## GDAP1 (Ganglioside induced differentiation associated protein 1), Chlorocebus sabaeus

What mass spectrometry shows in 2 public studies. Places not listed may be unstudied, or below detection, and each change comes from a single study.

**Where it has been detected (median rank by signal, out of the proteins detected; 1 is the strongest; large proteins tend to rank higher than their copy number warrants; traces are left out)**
* Vero E6 cells (Chlorocebus sabaeus with Severe acute respiratory syndrome coronavirus 2)  rank 3100 of 6100 (1 study)
* Vero E6 cells  rank 3300 of 6100 (1 study)
* COS-7 cells  rank 4100 of 7900 (1 study)